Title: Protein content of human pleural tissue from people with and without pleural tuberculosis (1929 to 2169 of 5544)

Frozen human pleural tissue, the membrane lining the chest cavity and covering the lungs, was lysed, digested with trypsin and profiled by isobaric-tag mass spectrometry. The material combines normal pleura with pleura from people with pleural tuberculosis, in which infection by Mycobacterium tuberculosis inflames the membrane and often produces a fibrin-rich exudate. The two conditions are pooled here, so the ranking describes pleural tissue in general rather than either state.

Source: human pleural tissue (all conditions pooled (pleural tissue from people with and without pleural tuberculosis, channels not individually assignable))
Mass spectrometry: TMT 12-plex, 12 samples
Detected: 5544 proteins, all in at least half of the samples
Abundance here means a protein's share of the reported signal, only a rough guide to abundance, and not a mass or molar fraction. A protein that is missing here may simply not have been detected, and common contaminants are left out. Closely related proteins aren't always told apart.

rank	gene name	protein id	name	amount (%)
1929	TSN	Q15631	Translin	0.015
1930	MCM2	P49736	DNA replication licensing factor MCM2	0.015
1931	RAPGEF1	Q13905	Rap guanine nucleotide exchange factor 1	0.015
1932	CASP4	P49662	Caspase-4	0.015
1933	ITGA4	P13612	Integrin alpha-4	0.015
1934	VAC14	Q08AM6	Protein VAC14 homolog	0.015
1935	RSL1D1	O76021	Ribosomal L1 domain-containing protein 1	0.015
1936	CYP20A1	Q6UW02	Cytochrome P450 20A1	0.015
1937	ITGA2B	P08514	Integrin alpha-IIb	0.015
1938	CAPZA2	P47755	F-actin-capping protein subunit alpha-2	0.015
1939	FAM3C	Q92520	Protein FAM3C	0.015
1940	TMPO	P42166	Lamina-associated polypeptide 2, isoform alpha	0.015
1941	GPD1L	Q8N335	Glycerol-3-phosphate dehydrogenase 1-like protein	0.015
1942	SCAF11	Q99590	Protein SCAF11	0.015
1943	HLA-B	P01889	HLA class I histocompatibility antigen, B alpha chain	0.015
1944	ALYREF	Q86V81	THO complex subunit 4	0.015
1945	RBM15	Q96T37	RNA-binding protein 15	0.015
1946	ZC3H7A	Q8IWR0	Zinc finger CCCH domain-containing protein 7A	0.015
1947	BMP2K	Q9NSY1	BMP-2-inducible protein kinase	0.015
1948	SFXN3	Q9BWM7	Sideroflexin-3	0.015
1949	PTPRE	P23469	Receptor-type tyrosine-protein phosphatase epsilon	0.014
1950	SSR4	P51571	Translocon-associated protein subunit delta	0.014
1951	ADA	P00813	Adenosine deaminase	0.014
1952	ILF2	Q12905	Interleukin enhancer-binding factor 2	0.014
1953	CR1	P17927	Complement receptor type 1	0.014
1954	MAMDC2	Q7Z304	MAM domain-containing protein 2	0.014
1955	SEC61B	P60468	Protein transport protein Sec61 subunit beta	0.014
1956	FHL2	Q14192	Four and a half LIM domains protein 2	0.014
1957	RPL18	Q07020	Large ribosomal subunit protein eL18	0.014
1958	CALHM6	Q5R3K3	Calcium homeostasis modulator protein 6	0.014
1959	PPIP5K2	O43314	Inositol hexakisphosphate and diphosphoinositol-pentakisphosphate kinase 2	0.014
1960	COG5	Q9UP83	Conserved oligomeric Golgi complex subunit 5	0.014
1961	TLE3	Q04726	Transducin-like enhancer protein 3	0.014
1962	FAM50A	Q14320	Protein FAM50A	0.014
1963	ADAMTS2	O95450	A disintegrin and metalloproteinase with thrombospondin motifs 2	0.014
1964	UBE2K	P61086	Ubiquitin-conjugating enzyme E2 K	0.014
1965	CYTH1	Q15438	Cytohesin-1	0.014
1966	EIF3J	O75822	Eukaryotic translation initiation factor 3 subunit J	0.014
1967	VRK1	Q99986	Serine/threonine-protein kinase VRK1	0.014
1968	KDM3B	Q7LBC6	Lysine-specific demethylase 3B	0.014
1969	SMARCE1	Q969G3	SWI/SNF-related matrix-associated actin-dependent regulator of chromatin subfamily E member 1	0.014
1970	SYNRG	Q9UMZ2	Synergin gamma	0.014
1971	ABCD1	P33897	ATP-binding cassette sub-family D member 1	0.014
1972	FCGRT	P55899	IgG receptor FcRn large subunit p51	0.014
1973	LNPK	Q9C0E8	Endoplasmic reticulum junction formation protein lunapark	0.014
1974	C1QC	P02747	Complement C1q subcomponent subunit C	0.014
1975	VCPIP1	Q96JH7	Deubiquitinating protein VCPIP1	0.014
1976	PPP6C	O00743	Serine/threonine-protein phosphatase 6 catalytic subunit	0.014
1977	DPP9	Q86TI2	Dipeptidyl peptidase 9	0.014
1978	NUP107	P57740	Nuclear pore complex protein Nup107	0.014
1979	TNPO3	Q9Y5L0	Transportin-3	0.014
1980	S100A11	P31949	Protein S100-A11	0.014
1981	SRSF3	P84103	Serine/arginine-rich splicing factor 3	0.014
1982	NDUFS6	O75380	NADH dehydrogenase [ubiquinone] iron-sulfur protein 6, mitochondrial	0.014
1983	PLEKHF2	Q9H8W4	Pleckstrin homology domain-containing family F member 2	0.014
1984	PFKM	P08237	ATP-dependent 6-phosphofructokinase, muscle type	0.014
1985	NOP2	P46087	28S rRNA (cytosine(4447)-C(5))-methyltransferase	0.014
1986	SPON2	Q9BUD6	Spondin-2	0.014
1987	RAB2A	P61019	Ras-related protein Rab-2A	0.014
1988	COL4A2	P08572	Collagen alpha-2(IV) chain	0.014
1989	DCLK1	O15075	Serine/threonine-protein kinase DCLK1	0.014
1990	SMCR8	Q8TEV9	Guanine nucleotide exchange protein SMCR8	0.014
1991	ACSF2	Q96CM8	Medium-chain acyl-CoA ligase ACSF2, mitochondrial	0.014
1992	SNAP29	O95721	Synaptosomal-associated protein 29	0.014
1993	DNMT1	P26358	DNA (cytosine-5)-methyltransferase 1	0.014
1994	F9	P00740	Coagulation factor IX	0.014
1995	CLIC2	O15247	Chloride intracellular channel protein 2	0.014
1996	TLR8	Q9NR97	Toll-like receptor 8	0.014
1997	ANO10	Q9NW15	Anoctamin-10	0.014
1998	ME1	P48163	NADP-dependent malic enzyme	0.014
1999	FTSJ3	Q8IY81	pre-rRNA 2'-O-ribose RNA methyltransferase FTSJ3	0.014
2000	EXOC7	Q9UPT5	Exocyst complex component 7	0.014
2001	ANKS1A	Q92625	Ankyrin repeat and SAM domain-containing protein 1A	0.014
2002	CCDC124	Q96CT7	Coiled-coil domain-containing protein 124	0.014
2003	CES1	P23141	Liver carboxylesterase 1	0.014
2004	SKIC2	Q15477	Superkiller complex protein 2	0.014
2005	ENG	P17813	Endoglin	0.014
2006	PPME1	Q9Y570	Protein phosphatase methylesterase 1	0.014
2007	SGTA	O43765	Small glutamine-rich tetratricopeptide repeat-containing protein alpha	0.014
2008	NAV1	Q8NEY1	Neuron navigator 1	0.014
2009	GORASP2	Q9H8Y8	Golgi reassembly-stacking protein 2	0.014
2010	DRG1	Q9Y295	Developmentally-regulated GTP-binding protein 1	0.014
2011	GMFB	P60983	Glia maturation factor beta	0.014
2012	CKM	P06732	Creatine kinase M-type	0.014
2013	PRKAA1	Q13131	5'-AMP-activated protein kinase catalytic subunit alpha-1	0.014
2014	NADK	O95544	NAD kinase	0.014
2015	SUPT6H	Q7KZ85	Transcription elongation factor SPT6	0.014
2016	CHMP4A	Q9BY43	Charged multivesicular body protein 4a	0.014
2017	ADD3	Q9UEY8	Gamma-adducin	0.014
2018	SMS	P52788	Spermine synthase	0.014
2019	SIRPA	P78324	Tyrosine-protein phosphatase non-receptor type substrate 1	0.014
2020	SEPTIN1	Q8WYJ6	Septin-1	0.014
2021	PLBD2	Q8NHP8	Putative phospholipase B-like 2	0.014
2022	DDX42	Q86XP3	ATP-dependent RNA helicase DDX42	0.014
2023	RDH11	Q8TC12	Retinol dehydrogenase 11	0.014
2024	GSDMD	P57764	Gasdermin-D	0.014
2025	MYDGF	Q969H8	Myeloid-derived growth factor	0.014
2026	ILVBL	A1L0T0	2-hydroxyacyl-CoA lyase 2	0.014
2027	MKI67	P46013	Proliferation marker protein Ki-67	0.014
2028	SAFB2	Q14151	Scaffold attachment factor B2	0.014
2029	ATP11C	Q8NB49	Phospholipid-transporting ATPase IG	0.014
2030	ARSB	P15848	Arylsulfatase B	0.014
2031	AFDN	P55196	Afadin	0.014
2032	FEN1	P39748	Flap endonuclease 1	0.014
2033	ERMP1	Q7Z2K6	Endoplasmic reticulum metallopeptidase 1	0.014
2034	PFKFB2	O60825	6-phosphofructo-2-kinase/fructose-2,6-bisphosphatase 2	0.014
2035	TBC1D13	Q9NVG8	TBC1 domain family member 13	0.014
2036	IKBKB	O14920	Inhibitor of nuclear factor kappa-B kinase subunit beta	0.014
2037	UQCRFS1	P47985	Cytochrome b-c1 complex subunit Rieske, mitochondrial	0.014
2038	SLC25A12	O75746	Electrogenic aspartate/glutamate antiporter SLC25A12, mitochondrial	0.014
2039	UBR1	Q8IWV7	E3 ubiquitin-protein ligase UBR1	0.014
2040	WASHC3	Q9Y3C0	WASH complex subunit 3	0.014
2041	TOX4	O94842	TOX high mobility group box family member 4	0.014
2042	NUP188	Q5SRE5	Nucleoporin NUP188	0.014
2043	PITHD1	Q9GZP4	PITH domain-containing protein 1	0.014
2044	SUPT5H	O00267	Transcription elongation factor SPT5	0.014
2045	COPZ1	P61923	Coatomer subunit zeta-1	0.014
2046	ERLEC1	Q96DZ1	Endoplasmic reticulum lectin 1	0.014
2047	RPS8	P62241	Small ribosomal subunit protein eS8	0.014
2048	RPL27	P61353	Large ribosomal subunit protein eL27	0.014
2049	SVIL	O95425	Supervillin	0.014
2050	BCAT1	P54687	Branched-chain-amino-acid aminotransferase, cytosolic	0.014
2051	PLS1	Q14651	Plastin-1	0.014
2052	MAPK14	Q16539	Mitogen-activated protein kinase 14	0.014
2053	SAA4	P35542	Serum amyloid A-4 protein	0.014
2054	CPNE1	Q99829	Copine-1	0.014
2055	ASL	P04424	Argininosuccinate lyase	0.014
2056	APCS	P02743	Serum amyloid P-component	0.014
2057	RAB12	Q6IQ22	Ras-related protein Rab-12	0.014
2058	COG2	Q14746	Conserved oligomeric Golgi complex subunit 2	0.014
2059	RTN4	Q9NQC3	Reticulon-4	0.014
2060	APEX1	P27695	DNA repair nuclease/redox regulator APEX1	0.014
2061	DNAJA2	O60884	DnaJ homolog subfamily A member 2	0.014
2062	YLPM1	P49750	YLP motif-containing protein 1	0.014
2063	NUDT5	Q9UKK9	ADP-sugar pyrophosphatase	0.014
2064	GPNMB	Q14956	Transmembrane glycoprotein NMB	0.014
2065	GCC1	Q96CN9	GRIP and coiled-coil domain-containing protein 1	0.014
2066	DBR1	Q9UK59	Lariat debranching enzyme	0.014
2067	ZC3H11A	O75152	Zinc finger CCCH domain-containing protein 11A	0.014
2068	RAP1A	P62834	Ras-related protein Rap-1A	0.014
2069	CTSH	P09668	Pro-cathepsin H	0.014
2070	ARHGAP30	Q7Z6I6	Rho GTPase-activating protein 30	0.014
2071	ALCAM	Q13740	CD166 antigen	0.014
2072	SNX8	Q9Y5X2	Sorting nexin-8	0.014
2073	HSPA2	P54652	Heat shock-related 70 kDa protein 2	0.014
2074	MCCC2	Q9HCC0	Methylcrotonoyl-CoA carboxylase beta chain, mitochondrial	0.014
2075	NAPG	Q99747	Gamma-soluble NSF attachment protein	0.013
2076	CRYZ	Q08257	Quinone oxidoreductase	0.013
2077	ATP11A	P98196	Phospholipid-transporting ATPase IH	0.013
2078	SUCLG1	P53597	Succinate--CoA ligase [ADP/GDP-forming] subunit alpha, mitochondrial	0.013
2079	DRG2	P55039	Developmentally-regulated GTP-binding protein 2	0.013
2080	RPAP3	Q9H6T3	RNA polymerase II-associated protein 3	0.013
2081	RPS6KA4	O75676	Ribosomal protein S6 kinase alpha-4	0.013
2082	CYB5R1	Q9UHQ9	NADH-cytochrome b5 reductase 1	0.013
2083	PURB	Q96QR8	Transcriptional regulator protein Pur-beta	0.013
2084	DIDO1	Q9BTC0	Death-inducer obliterator 1	0.013
2085	PGLS	O95336	6-phosphogluconolactonase	0.013
2086	BTN3A3	O00478	Butyrophilin subfamily 3 member A3	0.013
2087	NRAS	P01111	GTPase NRas	0.013
2088	C1QA	P02745	Complement C1q subcomponent subunit A	0.013
2089	PGGT1B	P53609	Geranylgeranyl transferase type-1 subunit beta	0.013
2090	BTF3L4	Q96K17	Transcription factor BTF3 homolog 4	0.013
2091	GOLIM4	O00461	Golgi integral membrane protein 4	0.013
2092	OLFML3	Q9NRN5	Olfactomedin-like protein 3	0.013
2093	NDUFS2	O75306	NADH dehydrogenase [ubiquinone] iron-sulfur protein 2, mitochondrial	0.013
2094	HEATR5A	Q86XA9	HEAT repeat-containing protein 5A	0.013
2095	ATL1	Q8WXF7	Atlastin-1	0.013
2096	MMS19	Q96T76	MMS19 nucleotide excision repair protein homolog	0.013
2097	AAMDC	Q9H7C9	Mth938 domain-containing protein	0.013
2098	LCP2	Q13094	Lymphocyte cytosolic protein 2	0.013
2099	DNPEP	Q9ULA0	Aspartyl aminopeptidase	0.013
2100	BCL2L13	Q9BXK5	Bcl-2-like protein 13	0.013
2101	EMD	P50402	Emerin	0.013
2102	RAB27A	P51159	Ras-related protein Rab-27A	0.013
2103	TRMT10C	Q7L0Y3	tRNA methyltransferase 10 homolog C	0.013
2104	WDFY1	Q8IWB7	WD repeat and FYVE domain-containing protein 1	0.013
2105	SSR1	P43307	Translocon-associated protein subunit alpha	0.013
2106	CD40	P25942	Tumor necrosis factor receptor superfamily member 5	0.013
2107	NCAPG	Q9BPX3	Condensin complex subunit 3	0.013
2108	GYG1	P46976	Glycogenin-1	0.013
2109	PURA	Q00577	Transcriptional activator protein Pur-alpha	0.013
2110	HTATSF1	O43719	17S U2 SnRNP complex component HTATSF1	0.013
2111	SEC13	P55735	Protein SEC13 homolog	0.013
2112	GNA11	P29992	Guanine nucleotide-binding protein subunit alpha-11	0.013
2113	AHCTF1	Q8WYP5	Protein ELYS	0.013
2114	LIG4	P49917	DNA ligase 4	0.013
2115	CALCOCO2	Q13137	Calcium-binding and coiled-coil domain-containing protein 2	0.013
2116	PTPN11	Q06124	Tyrosine-protein phosphatase non-receptor type 11	0.013
2117	PANK4	Q9NVE7	4'-phosphopantetheine phosphatase	0.013
2118	SMU1	Q2TAY7	WD40 repeat-containing protein SMU1	0.013
2119	ADSS2	P30520	Adenylosuccinate synthetase isozyme 2	0.013
2120	STX11	O75558	Syntaxin-11	0.013
2121	AGPS	O00116	Alkyldihydroxyacetonephosphate synthase, peroxisomal	0.013
2122	PTGIS	Q16647	Prostacyclin synthase	0.013
2123	PDPK1	O15530	3-phosphoinositide-dependent protein kinase 1	0.013
2124	CD5L	O43866	CD5 antigen-like	0.013
2125	PCID2	Q5JVF3	PCI domain-containing protein 2	0.013
2126	ATP1B1	P05026	Sodium/potassium-transporting ATPase subunit beta-1	0.013
2127	MAP4K4	O95819	Mitogen-activated protein kinase kinase kinase kinase 4	0.013
2128	GCH1	P30793	GTP cyclohydrolase 1	0.013
2129	EGFR	P00533	Epidermal growth factor receptor	0.013
2130	RBM10	P98175	RNA-binding protein 10	0.013
2131	PCM1	Q15154	Pericentriolar material 1 protein	0.013
2132	TRAPPC11	Q7Z392	Trafficking protein particle complex subunit 11	0.013
2133	SF3A3	Q12874	Splicing factor 3A subunit 3	0.013
2134	MPP1	Q00013	55 kDa erythrocyte membrane protein	0.013
2135	SMAP2	Q8WU79	Stromal membrane-associated protein 2	0.013
2136	ZC3H13	Q5T200	Zinc finger CCCH domain-containing protein 13	0.013
2137	SEC24C	P53992	Protein transport protein Sec24C	0.013
2138	VPS8	Q8N3P4	Vacuolar protein sorting-associated protein 8 homolog	0.013
2139	KANK2	Q63ZY3	KN motif and ankyrin repeat domain-containing protein 2	0.013
2140	DOP1B	Q9Y3R5	Protein DOP1B	0.013
2141	EIF2B1	Q14232	Translation initiation factor eIF2B subunit alpha	0.013
2142	PAFAH1B3	Q15102	Platelet-activating factor acetylhydrolase IB subunit alpha1	0.013
2143	RPS25	P62851	Small ribosomal subunit protein eS25	0.013
2144	CPD	O75976	Carboxypeptidase D	0.013
2145	THOC5	Q13769	THO complex subunit 5	0.013
2146	DHX29	Q7Z478	ATP-dependent RNA helicase DHX29	0.013
2147	RCSD1	Q6JBY9	CapZ-interacting protein	0.013
2148	ACTR10	Q9NZ32	Actin-related protein 10	0.013
2149	PSMB8	P28062	Proteasome subunit beta type-8	0.013
2150	IFIH1	Q9BYX4	Interferon-induced helicase C domain-containing protein 1	0.013
2151	COLEC12	Q5KU26	Collectin-12	0.013
2152	AIP	O00170	AH receptor-interacting protein	0.013
2153	PMPCA	Q10713	Mitochondrial-processing peptidase subunit alpha	0.013
2154	TBC1D2	Q9BYX2	TBC1 domain family member 2A	0.013
2155	DNAJA1	P31689	DnaJ homolog subfamily A member 1	0.013
2156	CAPZA1	P52907	F-actin-capping protein subunit alpha-1	0.013
2157	TOR1A	O14656	Torsin-1A	0.013
2158	NACA	Q13765	Nascent polypeptide-associated complex subunit alpha	0.013
2159	TRAPPC9	Q96Q05	Trafficking protein particle complex subunit 9	0.013
2160	CD47	Q08722	Leukocyte surface antigen CD47	0.013
2161	CPSF7	Q8N684	Cleavage and polyadenylation specificity factor subunit 7	0.013
2162	FOCAD	Q5VW36	Focadhesin	0.013
2163	COMP	P49747	Cartilage oligomeric matrix protein	0.013
2164	ABHD16A	O95870	Phosphatidylserine lipase ABHD16A	0.013
2165	GGA3	Q9NZ52	ADP-ribosylation factor-binding protein GGA3	0.013
2166	OSBPL8	Q9BZF1	Oxysterol-binding protein-related protein 8	0.013
2167	CRYL1	Q9Y2S2	Lambda-crystallin homolog	0.013
2168	Q6ZSR9	Q6ZSR9	Uncharacterized protein FLJ45252	0.013
2169	RRM1	P23921	Ribonucleoside-diphosphate reductase large subunit	0.013